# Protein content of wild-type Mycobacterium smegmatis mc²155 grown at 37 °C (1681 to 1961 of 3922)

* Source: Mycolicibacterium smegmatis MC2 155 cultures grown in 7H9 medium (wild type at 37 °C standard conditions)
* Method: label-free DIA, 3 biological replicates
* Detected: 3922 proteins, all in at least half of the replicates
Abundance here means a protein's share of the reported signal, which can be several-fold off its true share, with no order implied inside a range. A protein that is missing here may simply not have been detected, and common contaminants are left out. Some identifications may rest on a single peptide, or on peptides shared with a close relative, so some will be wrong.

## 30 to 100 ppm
* A0R5I3, Transglycosylase
* alr, Alanine racemase
* aroK, Shikimate kinase
* atzF, Allophanate hydrolase
* cds1, Cysteine synthase/cystathionine beta-synthase family protein
* cobO, Cob(I)alamin adenosyltransferase
* derK, D-erythrulose kinase
* dgt, Deoxyguanosinetriphosphate triphosphohydrolase-like protein
* dnaG, DNA primase
* eccA3, ESX-3 secretion system protein EccA3
* egtE, Probable hercynylcysteine sulfoxide lyase
* fbpB, Diacylglycerol acyltransferase/mycolyltransferase Ag85B
* fdhD, Sulfur carrier protein FdhD
* folP, Dihydropteroate synthase
* hemG, Protoporphyrinogen oxidase
* hmgA, Homogentisate 1,2-dioxygenase
* htpX, Protease HtpX homolog
* hybC, Hydrogenase-2, large subunit
* impA, Inositol-1-monophosphatase ImpA
* kstR, HTH-type transcriptional repressor KstR
* menC, o-succinylbenzoate synthase
* mftB, Peptide chaperone MftB
* moaE, Molybdopterin converting factor, subunit 2
* MSMEG_0042, TetR-family protein transcriptional regulator
* MSMEG_0052, Uncharacterized protein
* MSMEG_0058, Secretion protein EspD
* MSMEG_0074, IS1549, transposase
* MSMEG_0155, Transcriptional regulator
* MSMEG_0179, Transcriptional regulator, GntR family protein
* MSMEG_0268, Transcriptional regulator, GntR family protein
* MSMEG_0269, 3-oxoacyl-[acyl-carrier-protein] reductase
* MSMEG_0284, Ribosyldihydronicotinamide dehydrogenase (Quinone)
* MSMEG_0301, Oxidoreductase, FAD-binding
* MSMEG_0334, Acetyl-/propionyl-coenzyme A carboxylase alpha chain
* MSMEG_0363, TetR-family protein regulatory protein
* MSMEG_0367, O-demethylpuromycin-O-methyltransferase
* MSMEG_0414, Oxidoreductase, 2OG-Fe(II) oxygenase family protein
* MSMEG_0454, GntR-family protein transcriptional regulator
* MSMEG_0530, Short chain dehydrogenase
* MSMEG_0532, Transcriptional regulator, TetR family protein
* MSMEG_0592, Putative rhamnose catabolism operon transcriptional regulator
* MSMEG_0614, Putative S-adenosyl-L-methionine-dependent methyltransferase MSMEG_0614/MSMEI_0598
* MSMEG_0632, Uncharacterized protein
* MSMEG_0717, Aldose 1-epimerase subfamily protein
* MSMEG_0790, Hydrolase, NUDIX family protein
* MSMEG_0830, Acetyltransferase, gnat family protein
* MSMEG_0833, Fis family transcriptional regulator
* MSMEG_0836, Putative glutamate--cysteine ligase 2-1
* MSMEG_0839, ATP-dependent protease La (LON) domain subfamily protein
* MSMEG_0894, Dihydrodipicolinate reductase
* MSMEG_0895, Bacterial regulatory protein, GntR family protein
* MSMEG_0900, Eptc-inducible aldehyde dehydrogenase
* MSMEG_0920, Transmembrane protein
* MSMEG_0923, DUF2993 domain-containing protein
* MSMEG_0934, Histidine kinase
* MSMEG_0941, AP endonuclease, family protein 2
* MSMEG_0947, Acyltransferase
* MSMEG_0959, Putative conserved transmembrane protein
* MSMEG_0975, CobQ/CobB/MinD/ParA nucleotide binding domain-containing protein
* MSMEG_0991, NAD-dependent epimerase/dehydratase
* MSMEG_1013, ATP-binding protein
* MSMEG_1027, Luciferase-like domain-containing protein
* MSMEG_1060, Putative Lsr2 protein
* MSMEG_1062, O-succinylbenzoic acid--CoA ligase
* MSMEG_1066, Uncharacterized protein
* MSMEG_1097, Glycosyl transferase, group 2 family protein
* MSMEG_1098, Acyl-CoA synthase
* MSMEG_1210, HTH OST-type domain-containing protein
* MSMEG_1336, Flavohemoprotein, putative
* MSMEG_1393, Threonine rich protein
* MSMEG_1403, Cutinase superfamily protein
* MSMEG_1410, Carveol dehydrogenase
* MSMEG_1428, Glucose-methanol-choline oxidoreductase
* MSMEG_1565, Transcriptional regulator, TetR family protein
* MSMEG_1643, Pyrrolo-quinoline quinone repeat domain-containing protein
* MSMEG_1701, Purine nucleoside phosphorylase
* MSMEG_1705, D-xylose transport ATP-binding protein XylG
* MSMEG_1760, Short-chain dehydrogenase/reductase SDR
* MSMEG_1773, Iron-containing redox enzyme family protein
* MSMEG_1794, Dehydrogenase
* MSMEG_1832, Exonuclease
* MSMEG_1869, Uncharacterized protein
* MSMEG_1882, Diacylglycerol O-acyltransferase
* MSMEG_1885, 2Fe-2S iron-sulfur cluster binding domain protein
* MSMEG_1888, Putative S-adenosyl-L-methionine-dependent methyltransferase MSMEG_1888/MSMEI_1848
* MSMEG_1892, Transferase
* MSMEG_1932, MmpS3 protein
* MSMEG_1963, Putative transcriptional regulatory protein
* MSMEG_1991, Isovaleryl-CoA dehydrogenase
* MSMEG_2009, Regulatory protein GntR, HTH:GntR
* MSMEG_2025, Putative IclR family protein transcriptional regulator
* MSMEG_2048, Alcohol dehydrogenase
* MSMEG_2130, Putative acyl-CoA dehydrogenase
* MSMEG_2153, Transcriptional regulator, TetR family protein
* MSMEG_2173, GntR-family protein transcriptional regulator
* MSMEG_2196, Sensory box/response regulator
* MSMEG_2205, Putative acyl-CoA dehydrogenase
* MSMEG_2353, Secreted protein
* MSMEG_2361, Phosphoribosylglycinamide formyltransferase
* MSMEG_2371, Low molecular weight protein antigen 6
* MSMEG_2409, Alpha/beta hydrolase fold family protein
* MSMEG_2456, 5,10-methylenetetrahydromethanopterin reductase
* MSMEG_2467, Transketolase, central region
* MSMEG_2488, [NADP+] succinate-semialdehyde dehydrogenase
* MSMEG_2539, Thiopurine S-methyltransferase (Tpmt) superfamily protein
* MSMEG_2622, Conserved hypothetical alanine rich protein
* MSMEG_2679, Winged helix-turn-helix domain-containing protein
* MSMEG_2690, DNA translocase FtsK
* MSMEG_2728, Glutamate transport ATP-binding protein GluA
* MSMEG_2768, OB-fold nucleic acid binding domain protein
* MSMEG_2786, Hydrolase, alpha/beta fold family protein
* MSMEG_2826, PIN like domain-containing protein
* MSMEG_2837, Nitrate reductase NarB
* MSMEG_2868, Transcriptional regulator, PadR family protein
* MSMEG_2895, Short chain oxidoreductase
* MSMEG_2910, Transcriptional regulator, GntR family protein
* MSMEG_2929, Thioesterase family protein
* MSMEG_2982, Putative periplasmic binding protein
* MSMEG_3005, Hydroxyacyl-CoA dehydrogenase
* MSMEG_3013, Putative transcriptional regulator family protein
* MSMEG_3021, AAA ATPase, central region
* MSMEG_3045, Integral membrane protein
* MSMEG_3056, Methionine import ATP-binding protein MetN
* MSMEG_3063, LemA protein
* MSMEG_3142, HTH-type transcriptional repressor AcnR
* MSMEG_3228, Acyl-CoA thioesterase II
* MSMEG_3237, ATP-binding protein
* MSMEG_3249, Branched-chain amino acid ABC transporter, permease protein
* MSMEG_3261, Thioesterase-like superfamily protein
* MSMEG_3264, Transcriptional regulator
* MSMEG_3270, SN-glycerol-3-phosphate ABC transporter, ATP-binding protein
* MSMEG_3287, Hydrolase, alpha/beta fold family protein
* MSMEG_3302, Short-chain dehydrogenase/reductase SDR
* MSMEG_3347, Nitrilase/cyanide hydratase and apolipoprotein N-acyltransferase
* MSMEG_3363, Regulatory protein, TetR
* MSMEG_3394, Cupin domain protein
* MSMEG_3418, Polyketide cyclase / dehydrase and lipid transport
* MSMEG_3508, Hydrolase, alpha/beta hydrolase fold family protein
* MSMEG_3519, Oxidoreductase, 2-nitropropane dioxygenase family protein
* MSMEG_3528, ErfK/YbiS/YcfS/YnhG family protein
* MSMEG_3534, 4-hydroxybenzoyl-CoA thioesterase
* MSMEG_3558, Carboxymethylenebutenolidase
* MSMEG_3609, Hydride transferase 1
* MSMEG_3613, Zinc finger CGNR domain-containing protein
* MSMEG_3655, ABC transporter, permease/ATP-binding protein
* MSMEG_3657, Succinate dehydrogenase
* MSMEG_3682, SGNH hydrolase-type esterase domain-containing protein
* MSMEG_3688, Uncharacterized protein
* MSMEG_3751, Hemolysin A
* MSMEG_3804, Phage shock protein A (IM30)
* MSMEG_3844, Lipid-transfer protein
* MSMEG_3915, NAD-dependent alcohol dehydrogenase
* MSMEG_3918, Uncharacterized protein
* MSMEG_4043, Amidohydrolase 2
* MSMEG_4085, Nitrilotriacetate monooxygenase component A
* MSMEG_4093, Oxidoreductase, aldo/keto reductase family protein
* MSMEG_4112, Cyclohexanecarboxylate-CoA ligase
* MSMEG_4123, 3-hydroxyisobutyrate dehydrogenase
* MSMEG_4142, Transcriptional repressor, TetR family protein, putative
* MSMEG_4167, Alcohol dehydrogenase B
* MSMEG_4195, Uncharacterized protein
* MSMEG_4196, LppL protein
* MSMEG_4256, NLP/P60 family protein
* MSMEG_4471, MarR-family protein transcriptional regulator
* MSMEG_4479, Uncharacterized protein
* MSMEG_4494, Cytidine deaminase
* MSMEG_4495, CBS domain protein
* MSMEG_4525, Oxygen-independent coproporphyrinogen-III oxidase-like protein
* MSMEG_4558, PemK-like protein
* MSMEG_4628, Integral membrane protein
* MSMEG_4650, Putative oxidoreductase YisS
* MSMEG_4664, IolD protein
* MSMEG_4779, Probable regulatory protein
* MSMEG_4811, Uncharacterized protein
* MSMEG_4827, Aminoglycoside phosphotransferase
* MSMEG_4912, Putative helicase
* MSMEG_4971, Oxidoreductase
* MSMEG_4975, Flavin-nucleotide-binding protein
* MSMEG_4999, Bacterial extracellular solute-binding protein, family protein 5
* MSMEG_5021, Alcohol dehydrogenase, zinc-containing
* MSMEG_5065, Mg/Co/Ni transporter MgtE
* MSMEG_5089, Uncharacterized protein
* MSMEG_5155, Nitroreductase
* MSMEG_5173, O-methyltransferase, putative
* MSMEG_5223, DUF6542 domain-containing protein
* MSMEG_5228, 3-beta hydroxysteroid dehydrogenase/isomerase family protein
* MSMEG_5236, Dienelactone hydrolase family protein
* MSMEG_5241, GAF family protein
* MSMEG_5244, Two component transcriptional regulatory protein devr
* MSMEG_5292, PASTA domain-containing protein
* MSMEG_5302, Aerobic C4-dicarboxylate transport protein
* MSMEG_5338, Regulatory protein, MarR
* MSMEG_5349, Mycothiol-dependent maleylpyruvate isomerase metal-binding domain-containing protein
* MSMEG_5401, Polyketide cyclase / dehydrase and lipid transport
* MSMEG_5420, Deferrochelatase/peroxidase
* MSMEG_5452, DUF5642 domain-containing protein
* MSMEG_5513, Serine/threonine-protein kinase PknE
* MSMEG_5554, Antar domain protein
* MSMEG_5571, ABC transporter ATP-binding protein
* MSMEG_5576, D-mannonate oxidoreductase
* MSMEG_5615, DUF985 domain-containing protein
* MSMEG_5617, Immunogenic protein MPT63
* MSMEG_5671, YbaK/prolyl-tRNA synthetase associated region
* MSMEG_5722, Uncharacterized protein
* MSMEG_5768, HTH tetR-type domain-containing protein
* MSMEG_5771, Uncharacterized protein
* MSMEG_5829, Dyp-type peroxidase
* MSMEG_5858, 3-oxoacyl-[acyl-carrier-protein] reductase
* MSMEG_5886, Enoyl-CoA hydratase
* MSMEG_5894, Mammalian cell entry protein
* MSMEG_5904, Conserved domain protein
* MSMEG_5932, DUF1214 domain-containing protein
* MSMEG_6000, Short chain dehydrogenase
* MSMEG_6003, Coenzyme A transferase, subunit B
* MSMEG_6059, IrpA
* MSMEG_6064, Lipoprotein
* MSMEG_6098, Chalcone/stilbene synthase family protein
* MSMEG_6106, Epoxide hydrolase
* MSMEG_6109, LpqG protein
* MSMEG_6134, NADP-dependent fatty aldehyde dehydrogenase
* MSMEG_6153, DNA polymerase III subunit delta
* MSMEG_6158, Uncharacterized protein
* MSMEG_6173, Morphological differentiation-associated protein
* MSMEG_6185, NTP pyrophosphohydrolase
* MSMEG_6190, Metallo-beta-lactamase family protein
* MSMEG_6207, Polyketide cyclase / dehydrase and lipid transport
* MSMEG_6208, Palmitoyl-CoA hydrolase
* MSMEG_6227, Transcriptional regulator, PadR family protein
* MSMEG_6238, Putative two-component system sensor kinase
* MSMEG_6243, Response regulator receiver domain protein
* MSMEG_6305, Uncharacterized protein
* MSMEG_6340, Short-chain dehydrogenase/reductase SDR
* MSMEG_6366, O-antigen export system, ATP-binding protein
* MSMEG_6407, Cof-like hydrolase
* MSMEG_6423, Glycerophosphoryl diester phosphodiesterase family protein
* MSMEG_6432, DUF955 domain-containing protein
* MSMEG_6478, Putative cytochrome P450 135B1
* MSMEG_6481, Prenyltransferase
* MSMEG_6484, Glycosyl transferase
* MSMEG_6542, B12 binding domain protein
* MSMEG_6580, Transcriptional regulator family protein
* MSMEG_6597, Hydrolase of the alpha/beta superfamily protein
* MSMEG_6601, Protein kinase
* MSMEG_6639, Transcriptional regulator, GntR family protein, putative
* MSMEG_6649, Methylenetetrahydrofolate reductase
* MSMEG_6661, O-methyltransferase, putative
* MSMEG_6663, C5-O-methyltransferase
* MSMEG_6673, 6-aminohexanoate-cyclic-dimer hydrolase
* MSMEG_6700, Regulatory protein
* MSMEG_6725, ABC transporter, ATP-binding protein
* MSMEG_6750, EvbL
* MSMEG_6780, Phenazine biosynthesis protein PhzF
* MSMEG_6804, Sugar ABC transporter substrate-binding protein
* MSMEG_6886, Transcriptional regulator
* MSMEG_6920, Transmembrane protein
* MSMEG_6921, UPF0301 protein MSMEG_6921/MSMEI_6732
* MSMEG_6929, Integral membrane protein MviN, putative
* MSMEG_6942, Membrane protein OxaA
* mtnN, 5'-methylthioadenosine/S-adenosylhomocysteine nucleosidase
* murT, Mur ligase family protein
* mutT1, 8-oxo-(d)GTP phosphatase
* obg, GTPase Obg
* otsB, Trehalose 6-phosphate phosphatase
* panE, 2-dehydropantoate 2-reductase
* pcaH, Protocatechuate 3,4-dioxygenase, beta subunit
* ponA1, Penicillin-binding protein 1A
* poxB, Pyruvate dehydrogenase
* pruA, 1-pyrroline-5-carboxylate dehydrogenase
* pstB, Phosphate import ATP-binding protein PstB
* recG, ATP-dependent DNA helicase RecG
* rshA, Anti-sigma factor RshA
* rsmI, Ribosomal RNA small subunit methyltransferase I
* saeA, Putative ESX-1 scaffolding and assembly protein SaeA
* sdhC, Succinate dehydrogenase, cytochrome b556 subunit
* secF, Protein-export membrane protein SecF
* secY, Protein translocase subunit SecY
* ssuD, Nitrilotriacetate monooxygenase component A
* thiS, Thiamine biosynthesis protein ThiS
* thpD, Ectoine hydroxylase
* xseA, Exodeoxyribonuclease 7 large subunit
* xylA, Xylose isomerase